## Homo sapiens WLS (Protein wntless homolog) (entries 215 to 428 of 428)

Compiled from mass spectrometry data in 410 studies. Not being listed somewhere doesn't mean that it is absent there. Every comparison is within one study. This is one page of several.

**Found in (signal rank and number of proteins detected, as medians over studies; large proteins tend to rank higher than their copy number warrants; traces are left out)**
• OVCAR-8 cells — no. 3800 of 6300 (2 studies, 3400 to 4300)
• SK-MEL-2 cells — no. 4400 of 8000 (1 study)
• LM3 cells — no. 3600 of 5300 (1 study)
• 1321N1 cells — no. 5200 of 11000 (1 study)
• SKM-1 cells — no. 3900 of 6000 (1 study)
• HFFF-TERT fibroblasts (Homo sapiens with Human betaherpesvirus 5) — no. 4200 of 7000 (2 studies, 3600 to 4800)
• liver spheroids — no. 3900 of 5900 (1 study)
• NCI-H929 cells — no. 4600 of 8500 (1 study)
• MelJuSo cells — no. 4100 of 6700 (1 study)
• SW1463 cells — no. 4700 of 8600 (1 study)
• HCT116 cells — no. 4300 of 7300 (12 studies, middle half 3100 to 4600)
• iPSC-derived myoblasts — no. 3800 of 5700 (1 study)
• HPAC cells — no. 4000 of 6100 (1 study)
• SNU-C5 cells (Homo sapiens with Escherichia coli) — no. 4900 of 9100 (1 study)
• kidney — no. 4100 of 6400 (1 study)
• myocardium — no. 4000 of 6000 (1 study)
• head and neck squamous cell carcinoma tumor — no. 4900 of 9200 (1 study)
• DKFZ-BT66 cells — no. 3900 of 5700 (1 study)
• SNU-C5 cells — no. 4600 of 8000 (1 study)
• pancreatic tumor — no. 4700 of 8200 (2 studies, 3900 to 5600)
• LM2 cells — no. 4500 of 7400 (1 study)
• HFFF-TERT fibroblasts (Homo sapiens with human cytomegalovirus) — no. 4000 of 5800 (1 study)
• prostate cancer organoids — no. 4500 of 7100 (1 study)
• breast tumor — no. 4400 of 6700 (1 study)
• fibroblasts (Homo sapiens with human cytomegalovirus) — no. 4400 of 6600 (1 study)
• medulloblastoma — no. 5000 of 8200 (1 study)
• kidney tubulointerstitium — no. 4500 of 6800 (1 study)
• cardiac organoids — no. 4500 of 6600 (1 study)
• medulloblastoma tumor — no. 5000 of 8300 (1 study)
• lung — no. 5200 of 8800 (3 studies, 3300 to 5600)
• iPSC-derived neurons — no. 4500 of 6600 (1 study)
• RKO cells — no. 4700 of 7300 (1 study)
• cancer cell lines — no. 4600 of 6600 (1 study)
• LP-1 cells — no. 5100 of 8100 (1 study)
• EBC-1 cells — no. 4800 of 7100 (1 study)
• TT cells — no. 5200 of 8100 (1 study)
• LS1034 cells — no. 5100 of 7900 (1 study)
• liver metastasis — no. 4900 of 7000 (1 study)
• MEL202 R625G-DEG cells — no. 5200 of 7900 (1 study)
• SaOS-2 cells — no. 4900 of 7000 (1 study)
• Flp-In T-REx 293 cells — no. 5400 of 8300 (1 study)
• LS180 cells — no. 6300 of 11000 (1 study)
• prefrontal cortex — no. 5700 of 8500 (1 study)
• SK-MEL-28 cells — no. 6700 of 11000 (1 study)
• iPSC-derived macrophages — no. 6300 of 9100 (1 study)

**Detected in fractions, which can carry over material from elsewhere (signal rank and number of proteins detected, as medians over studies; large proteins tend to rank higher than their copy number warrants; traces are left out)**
• N/TERT keratinocytes, cell surface — no. 160 of 2800 (1 study)
• HEK293T cells, REEP5-positive ER membrane vesicles — no. 200 of 3700 (1 study)
• metastatic melanoma tissue, extracellular vesicles — no. 290 of 6000 (1 study)
• HEK293T cells, SEC61b-positive ER membrane vesicles — no. 370 of 1700 (1 study)
• SK-N-AS cells, plasma membrane — no. 600 of 4400 (1 study)
• iPSC-derived astrocytes, extracellular vesicles — no. 550 of 2700 (1 study)
• IMR-90 cells, lysosomes — no. 390 of 1300 (1 study)
• HEK293T cells, lysosomes — no. 590 of 2600 (1 study)
• HEK293T cells, microsomes — no. 970 of 6400 (1 study)
• engineered vascular tissue, ECM-enriched extract (guanidine) — no. 1200 of 7800 (1 study)
• MRC-5 cells, membranes — no. 710 of 2800 (1 study)
• engineered vascular tissue, soluble extract — no. 1300 of 8100 (1 study)
• SH-SY5Y cells, plasma membrane — no. 1100 of 4600 (1 study)
• iPSC-derived cardiac fibroblast matrix, decellularized extracellular matrix — no. 1200 of 5700 (1 study)
• IMR-90 cells, soluble fraction — no. 1700 of 7100 (1 study)
• A549 cells, early endosomes (Homo sapiens with Influenza A virus) — no. 1800 of 7400 (1 study)
• A549 cells, late endosomes (Homo sapiens with Influenza A virus) — no. 1800 of 7200 (1 study)

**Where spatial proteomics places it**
• endoplasmic reticulum — MRC-5 cells, fibroblasts, liver, SGBS adipocytes, CFBE41o- cells
• endoplasmic reticulum, including peroxisome — HCC827 cells, NCI-H322 cells

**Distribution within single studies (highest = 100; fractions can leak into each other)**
• thyroid cancer cells 100, soft tissue cancer cell lines 82, central nervous system cancer cell lines 78, urinary tract cancer cells 74, down to haematopoietic and lymphoid cancer cell lines 14
• BT-549 cells 100, HCC70 cells 68, HCC1187 cells 59, HCC1937 cells 57, down to MCF7 cells 21
• CAL-51 cells 100, MDA-MB-157 cells 48, HCC1143 cells 32, SUM149PT cells 31, down to T47D cells 14
• BT-549 cells 100, MDA-MB-468 cells 60, HCC1937 cells 58, MDA-MB-231 cells 53, down to MDA-MB-453 cells 28
• embryoid bodies 100, foreskin fibroblasts 18, induced pluripotent stem cells 8
• embryoid bodies 100, foreskin fibroblasts 33, embryonic stem cells 21
• SK-MEL-3 cells 100, RPMI-7951 cells 93, SH-4 cells 41, G-361 cells 21, down to SK-MEL-1 cells 10
• Kasumi-2 cells 100, SUP-B15 cells 98, RCH-ACV cells 70, KOPN-8 cells 62, down to HPB-ALL cells 4
• SU.86.86 cells 100, KYSE-270 cells 79, TT cells 23, COR-L24 cells 9
• foreskin fibroblasts 100, 2102Ep cells 27
• fractions of trophectoderm stem cells: nanovesicles 100, extracellular vesicles 91, whole 32
• CAL-33 cells 100, SK-N-AS cells 42, HEK293T cells 19
• RPE1 cells 100, HEK293T cells 55, U2OS cells 44, HCT116 cells 35
• SNU-182 cells 100, HuH-6 cells 80, HLF cells 58, HuH-1 cells 34, down to Huh7 cells 1
• SK-MEL-147 cells 100, LPS141 cells 89, BLM cells 85, NCI-H1975 cells 72, down to SK-MEL-2 cells 36
• AsPC-1 cells 100, MIA PaCa-2 cells 89, HPAC cells 51, SW1990 cells 23, down to Panc 10.05 cells 5
• SNU-182 cells 100, Huh-6 cells 80, HLF cells 58, HuH-1 cells 34, down to Huh7 cells 1
• astrocytes 100, GIN28 cells 38, GIN31 cells 36, GIN8 cells 19
• astrocytes membranes 100, GIN31 cells membranes 63, GIN8 cells membranes 46, GIN28 cells membranes 45
• KURAMOCHI cells 100, OVSAHO cells 27, NIH:OVCAR-3 cells 13, ES-2 cells 11, down to JHOC-5 cells 5
• fractions of HEK293T cells: REEP5-positive ER membrane vesicles 100, microsomes 17, whole 5
• fractions of HEK293T cells: SEC61b-positive ER membrane vesicles 100, microsomes 12, whole 6
• fractions of MDA-MB-231 cells: motile vesicles 100, large extracellular vesicles 93, blebbisomes 46, small extracellular vesicles 19

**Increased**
• human ASC/TERT1 adipose-derived mesenchymal stem cells carrying an empty vector | osteogenic induction for 14 days vs growth medium (day 0), mock control cells | 3.1× (n=3)
• human bone marrow-derived mesenchymal stromal cells expanded in culture | adipogenic differentiation (14 days) vs undifferentiated | 1.9× (n=5)
• brain microvessels isolated from post-mortem human cortex | development group (neonates and infants) vs children and adults | 2.2× (n=10)
• human cerebral organoids derived from stem cells | day 25 vs day 0 of differentiation | 2.6× (n=4)
• human cerebral organoids derived from stem cells | day 43 vs day 0 of differentiation | 1.7× (n=4)
• cultured human cells (FamB set) | Torin plus ATR inhibitor vs Torin alone | 1.3× (n=4)
• human neocortex-derived neuroepithelial stem cell cultures | 30 days of differentiation vs undifferentiated stem cells | 5.6× (n=3)
• human neocortex-derived neuroepithelial stem cell cultures | 60 days of differentiation vs undifferentiated stem cells | 8.5× (n=3)
• human neocortex-derived neuroepithelial stem cell cultures | 90 days of differentiation vs undifferentiated stem cells | 4.9× (n=3)
• human neocortex-derived neuroepithelial stem cell cultures | 120 days of differentiation vs undifferentiated stem cells | 5.1× (n=2)
• embryoid bodies differentiated from human hi12 iPSCs vs human hi12 induced pluripotent stem cells | embryoid bodies vs iPSCs | 12× (n=3)
• embryoid bodies differentiated from human H9 embryonic stem cells vs human H9 embryonic stem cells | embryoid body differentiation vs undifferentiated stem cells | 3.1× (n=3)
• embryoid bodies differentiated from human HS980 embryonic stem cells vs human HS980 embryonic stem cells | embryoid body differentiation vs undifferentiated stem cells | 4.7× (n=3)
• laser-microdissected epithelial cells from human fallopian tube lesions and high-grade serous carcinoma | p53 signature vs FOXJ1-negative epithelium | 2× (n=5)
• laser-microdissected epithelial cells from human fallopian tube lesions and high-grade serous carcinoma | invasive carcinoma vs FOXJ1-negative epithelium | 2.6× (n=6)
• human GSC456 glioblastoma stem cells | YRDC knockdown vs control knockdown, both in high threonine medium | 2.3× (n=4)
• human HAP1 cells | IFNα2a vs untreated, in USP18 knockout | quantified only in KO + IFN (n=3)
• human Hap1 cells | chloroquine vs untreated | 1.7× (n=2)
• human HCC827 lung adenocarcinoma cells | gefitinib-resistant HCC827/GR vs parental HCC827 | 6.2× (n=3)
• extracellular vesicles from human HEK-293T cells | TSPAN3 overexpression vs CD63 overexpression | 1.8× (n=3)
• human HEK293T cells | MG132 vs DMSO in complete medium | 2.4× (n=4)
• lysosomes purified from human HEK293T cells | LYSET knockout vs wild type | 3.1× (n=3)
• human HT-1080 fibrosarcoma cells | miR-940 overexpression vs control pre-miR transfection | 1.9× (n=4)
• human hTERT RPE-1 retinal pigment epithelial cells | ionizing radiation-induced senescence vs proliferating cells | 1.6× (n=4)
• induced hepatocytes differentiated from human iPSCs in culture vs human induced pluripotent stem cells | induced hepatocytes vs iPSCs, both control | quantified only in iHep control (n=5)
• human hiPSC-derived Ngn2-induced neurons vs human hiPSCs | Ngn2-induced neurons (18 days) vs hiPSCs | 32× (n=2)
• H9 human embryonic stem cells differentiating into induced neurons by NGN2 induction | day 1 vs day 0 of neuronal differentiation | 1.9× (n=2)
• H9 human embryonic stem cells differentiating into induced neurons by NGN2 induction | day 2 vs day 0 of neuronal differentiation | 2.5× (n=2)
• H9 human embryonic stem cells differentiating into induced neurons by NGN2 induction | day 4 vs day 0 of neuronal differentiation | 3.8× (n=2)
• H9 human embryonic stem cells differentiating into induced neurons by NGN2 induction | day 6 vs day 0 of neuronal differentiation | 5× (n=2); this study has 3 more such comparisons
• human iPSC-derived cells carrying doxycycline-inducible NGN2, cultured feeder-free | day 14 of neuronal induction vs undifferentiated iPSCs | quantified only in Day 14 neurons (n=3)
• human induced pluripotent stem cells differentiated into keratinocytes in culture | day 17 of differentiation vs day 0 | 7.7× (n=5)
• human Ff-I01 iPSCs differentiated into hepatocyte-like cells in 2D culture | day 4 of differentiation vs day 0 iPSCs | 2.9× (n=2)
• human Ff-I01 iPSCs differentiated into hepatocyte-like cells in 2D culture | day 7 of differentiation vs day 0 iPSCs | 6.4× (n=3)
• human Ff-I01 iPSCs differentiated into hepatocyte-like cells in 2D culture | day 9 of differentiation vs day 0 iPSCs | 8.6× (n=3)
• human Ff-I01 iPSCs differentiated into hepatocyte-like cells in 2D culture | day 11 of differentiation vs day 0 iPSCs | 10× (n=3); this study has 3 more such comparisons
• kidney organoids differentiated from human induced pluripotent stem cells | day 34 vs day 22 of differentiation | 1.8× (n=3)
• immune cell-depleted cell pellets (tumor, hepatocyte and stromal cells) from liver tissue of patients with hepatocellular carcinoma | hepatocellular carcinoma tumor vs adjacent non-tumorous liver | 2.5× (n=29)
• membrane proteins from human lung adenocarcinoma cell lines | CL1-5 cell line vs CL1-0 cell line | quantified only in CL1-5 (n=3)
• human LX2 hepatic stellate cells | A-83-01 vs no inhibitor, both with TGFb | 1.9× (n=3)
• human MCF10A cells | TGF-β1 (10 days) vs untreated | 1.6× (n=2)
• human MCF7 breast cancer cells | tamoxifen-resistant (TAMR) vs parental, both serum-starved and unstimulated | 2.7× (n=3)
• human MCF7 breast cancer cells | tamoxifen-resistant (TAMR) cells with 4-hydroxytamoxifen vs parental cells in normal medium | 2.6× (n=3)
• 3D neural stem cell spheroids derived from human SBAD2 iPSCs by neural induction vs human SBAD2 induced pluripotent stem cells | day 21 neural stem cells vs day 0 iPSCs | quantified only in D21 control (n=5)
• human PaTu-8902 pancreatic cancer cells | 500 nM brequinar (7 days) vs DMSO | 1.6× (n=3)
• human PaTu-8902 pancreatic cancer cells | 5 uM brequinar (7 days) vs DMSO | 1.7× (n=3)
• human RKO colon carcinoma cells | vemurafenib-resistant vs vemurafenib-sensitive parental cells | 1.6× (n=7)
• human RPE1 cells arrested in G1 with palbociclib | palbociclib alone (enlarged) vs palbociclib plus Torin1 for 6 days | 1.6× (n=3)
• human RWPE-1 benign prostate epithelial cells | KSFM vs MEM culture medium in RWPE-1 cells | 1.8× (n=3)
• human pluripotent stem cells differentiating into cerebral organoids | 1 day vs 0 min of differentiation | 2.3× (n=4)
• human pluripotent stem cells differentiating into cerebral organoids | 4 days vs 0 min of differentiation | 8.8× (n=4)
• human pluripotent stem cells differentiating into cerebral organoids | 8 days vs 0 min of differentiation | 15× (n=4)
• human TOV-112D ovarian cancer cells treated with transfection reagent | tRNALeu(TAA) transfection vs no tRNA, both with 100 nM camptothecin | 1.7× (n=3)
• small extracellular vesicles from human triple-negative breast cancer cells | chloroquine vs untreated | 1.4× (n=3)
• human naive pluripotent stem cells differentiated in 2D culture toward trophectoderm | 2% DMSO vs N2B27 medium without DMSO | 4×
• human umbilical vein endothelial cells (HUVEC) cultured under flow or static conditions | laminar shear stress vs static | 1.7× (n=4)

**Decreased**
• human 22Rv1 prostate cancer cells vs human RWPE-1 benign prostate epithelial cells | 22Rv1 prostate cancer cells vs benign RWPE-1 cells, both in MEM | 7.3× (n=3)
• human A375 melanoma cells | CR-1-31-B (10 nM, 36 h) vs DMSO | 1.9× (n=4)
• human BxPC-3 pancreatic ductal adenocarcinoma cells | RS-35d (20 µM, 24 h) vs DMSO vehicle | quantified only in Control (n=3)
• human Calu-3 cells | SARS-CoV-2 infection (24 h) vs mock | 1.4× (n=3)
• cultured human dermal microvascular endothelial cells from foreskin | 100 µM vemurafenib vs DMSO control (1 h) | 2.1× (n=3)
• human neural stem cells differentiated in culture for 14 days vs human neural stem cells in culture | 14 days of differentiation (PBS) vs undifferentiated | 2.9× (n=3)
• patient-derived GNS166 glioma stem cells cultured as adherent neural stem cell cultures | 5 µM FRB56 vs untreated | 2.2× (n=4)
• human HEK293 cells | BI03058451 (1 µM, 24 h) vs DMSO | 2.3× (n=3)
• human HEK293 cells | cycloheximide (100 µg/ml, 24 h) vs DMSO | 2.2× (n=3)
• human HEK293 cells | CC-885 (1 µM, 24 h) vs DMSO | 2.1× (n=3)
• immature hepatocytes (day 16 of differentiation) derived from human embryonic stem cells | HNF4A DNA-binding domain deletion vs wild type, at day 16 | 1.5× (n=4)
• human HT-29 colorectal adenocarcinoma cells | 25 µM mitragynine (24 h) vs DMSO vehicle | 1.8× (n=5)
• human HT-29 colorectal adenocarcinoma cells | 50 µM mitragynine (24 h) vs DMSO vehicle | 2× (n=5)
• human induced pluripotent stem cells 201B7 vs human dermal fibroblasts HDF1388 in culture | iPSC 201B7 vs parental dermal fibroblasts | quantified only in Fibroblasts (n=3)
• human iPSC-derived cardiomyocytes | day 60 vs day 5 of maturation, cTnC D65A mutant | 2.5× (n=3)
• human K029A melanoma cells | chronic BRAF-inhibitor resistant vs parental, both DMSO-treated | 1.7× (n=3)
• immortalized human KM155C25 skeletal muscle satellite cells | differentiation day 2 (48 h) vs proliferating myoblasts (day -1) | 1.5× (n=3)
• immortalized human KM155C25 skeletal muscle satellite cells | differentiation day 3 (72 h) vs proliferating myoblasts (day -1) | 1.7× (n=3)
• immortalized human KM155C25 skeletal muscle satellite cells | differentiation day 4 (96 h) vs proliferating myoblasts (day -1) | 1.6× (n=3)
• fresh-frozen tumour tissue from patients with liver or bile duct cancers | hepatocellular carcinoma vs intrahepatic cholangiocarcinoma on normal liver | 2.6× (n=6)
• human LNCaP prostate cancer cells vs human RWPE-1 benign prostate epithelial cells | LNCaP prostate cancer cells vs benign RWPE-1 cells, both in MEM | 11× (n=3)
• early-stage non-small cell lung cancer tumours | large cell carcinoma vs adenocarcinoma | 1.4× (n=22)
• human MDA-MB-231 breast cancer cells | CD44 siRNA knockdown vs control | 1.3× (n=3)
• human MDA-MB-231 triple-negative breast cancer cells | TR-57 (150 nM, 48 h) vs DMSO vehicle | 1.9× (n=11)
• human MDA-MB-231 triple-negative breast cancer cells | radioresistant vs parental (radiosensitive) | 1.9× (n=3)
• human MO3.13 oligodendroglial cell line | PMA (96 h) vs untreated | 1.8× (n=3)
• human MO3.13 oligodendroglial cell line | PMA vs untreated | 1.8× (n=3)
• human OMM2.5 uveal melanoma cells expressing Cas9 with a doxycycline-inducible CDS2 sgRNA | doxycycline-induced CDS2 knockout vs DMSO vehicle | 1.5× (n=3)
• human PC3 prostate cancer cells vs human RWPE-1 benign prostate epithelial cells | PC3 prostate cancer cells vs benign RWPE-1 cells, both in MEM | 2.6× (n=3)
• human PC-3 prostate cancer cells | β-boswellic acid (50 µM, 48 h) vs untreated | 1.9× (n=3)
• human ReNcell neural stem cells differentiated into neurons | day 8 vs day 0 of neuronal induction, 2D culture | 1.9× (n=2)
• human ReNcell neural stem cells differentiated into neurons | day 18 vs day 0 of neuronal induction, 2D culture | 1.7× (n=2)
• human ReNcell neural stem cells differentiated into neurons | day 8 vs day 0 of neuronal induction, 3D culture | 1.7× (n=2)
• human ReNcell neural stem cells differentiated into neurons | day 18 vs day 0 of neuronal induction, 3D culture | 2× (n=2)
• in vitro differentiated human SGBS adipocytes | rosiglitazone vs DMSO (4 days) | 2.1× (n=4)
• in vitro differentiated human SGBS adipocytes | 10 µM TBBPA vs DMSO (4 days) | 2.8× (n=4)
• in vitro differentiated human SGBS adipocytes | 10 µM TBBPS vs DMSO (4 days) | 1.9× (n=4)
• in vitro differentiated human SGBS adipocytes | 10 µM TCBPA vs DMSO (4 days) | 2.8× (n=4); this study has 6 more such comparisons
• human SW620 colorectal adenocarcinoma cells vs human SW480 colorectal adenocarcinoma cells | SW620 vs SW480 cells | 2.2× (n=3)
• intact dorsal forebrain-enriched telencephalic organoids grown from human H9 embryonic stem cells | day 60 vs day 40 | 3.1× (n=3)
• trophoblast organoids derived from human trophoblast stem cells | BAP1 overexpression vs control | 1.9× (n=3)

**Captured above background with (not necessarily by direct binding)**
• PhastID proximity-labeling streptavidin pull-downs from human A549 cells | wild-type KRAS PhastID pull-down vs no-bait control | quantified only in KRAS WT bait (n=3)
• PhastID proximity-labeling streptavidin pull-downs from human A549 cells | KRAS G12C PhastID pull-down vs no-bait control | quantified only in KRAS G12C bait (n=3)
• anti-FLAG pull-downs from human cells expressing FLAG-tagged constructs | RP11-433J24.5 microprotein pull-down vs FLAG control | quantified only in RP11-433J24.5 bait (n=3)
• neutravidin pull-downs of clicked probe-labeled proteins from human epithelial cancer cells | x-alk-IAA probe with UV vs without UV | 19× (n=4)
• anti-V5 nanobody pull-downs from Toxoplasma gondii ME49-infected human foreskin fibroblasts | V5-MOSPD2 pull-down vs untagged control pull-down | quantified only in V5-MOSPD2 bait (n=2)
• anti-HA pull-downs from human glioblastoma cells | CD47 pull-down vs control vector | 3× (n=3)
• anti-FLAG pull-downs from human HaCaT keratinocytes expressing FLAG-tagged dengue virus envelope protein | wild-type envelope pull-down vs control pull-down | 3.3× (n=3)
• anti-GFP BiCAP pull-downs from human HEK293T cells co-expressing V1 and V2 constructs | FAM134B BiCAP pull-down vs control vector pull-down | quantified only in FAM134B (n=3)
• anti-myc pull-downs from human HEK293T cells | EMC1-myc (Bpa variants) pull-down vs empty vector control | 9× (n=4)
• primary high-grade serous ovarian cancer cells derived from patient ascites and cultured ex vivo | 3D spheres enriched for cancer stem cells vs adherent 2D culture | 2× (n=10)
• streptavidin-enriched proteins from human SJSA-1 cells photo-crosslinked with clickable probes | probe 2 vs Navtemadlin alone without probe | quantified only in Probe 2 (n=4)
• biotin-azide Neutravidin pull-downs of photo-crosslinked probe-labelled proteins from human SJSA-1 cells | OB-b3 probe (1 µM) vs null probe (20 µM) | quantified only in OB-b3 probe (n=4)

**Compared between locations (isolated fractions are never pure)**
• Homo sapiens | embryonal carcinoma cells vs foreskin fibroblasts | 3.5× lower (n=3)
• Homo sapiens | cancer-associated fibroblasts vs cancer cell lines | 5.4× higher (n=3)
• cortical brain tissue of healthy adult humans | isolated cerebral vessels vs bulk cortical tissue | 30× higher (n=4)
• Homo sapiens | embryonic stem cells vs foreskin fibroblasts | quantified only in Fibroblasts (n=3)
• Homo sapiens | foreskin fibroblasts vs HS980 embryonic stem cells | 1.6× higher (n=3)
• Homo sapiens foreskin fibroblasts | nuclear vs cytoplasmic fraction, mock-infected | 2.7× higher (n=3)
• human HEK293T cells expressing cleavable epitope-tagged REEP5 | microsomes vs cell lysate | 2.9× higher (n=3)
• human HEK293T cells expressing cleavable epitope-tagged SEC61b | microsomes vs cell lysate | 2× higher (n=3)
• Homo sapiens | hepatic stellate cells vs hepatocytes | 7.6× higher (n=3)
• Homo sapiens | KURAMOCHI vs OVSAHO cells | 3.7× higher (n=6)
• Homo sapiens | KURAMOCHI vs NIHOVCAR3 cells | 8× higher (n=6)
• Homo sapiens | KURAMOCHI vs CAOV3 cells | 10× higher (n=6)
• sorted cells of the IDH1-mutant astrocytoma-derived line LGG275 after growth factor withdrawal | CD44-negative GLAST-negative oligodendrocyte-like cells vs CD44-positive GLAST-positive astrocyte-like cells | 2× lower (n=3)
• Homo sapiens | liver sinusoidal endothelial cells vs hepatocytes | 3.1× higher (n=3)
• extracellular vesicles from human MDA-MB-231 breast cancer cells | MoVes vs small EVs | 5.1× higher (n=3)
• Homo sapiens trophectoderm stem cells | extruded nanovesicles vs whole cell lysate | 2.9× higher (n=5)
• Homo sapiens trophectoderm stem cells | extracellular vesicles vs whole cell lysate | 3× higher (n=6)

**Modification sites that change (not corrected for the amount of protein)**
• K217 ubiquitylation (GlyGly on lysine) (Q5T9L3): left atrial appendage tissue of patients undergoing cardiac valve surgery | atrial fibrillation vs sinus rhythm | 1.5× higher (n=3)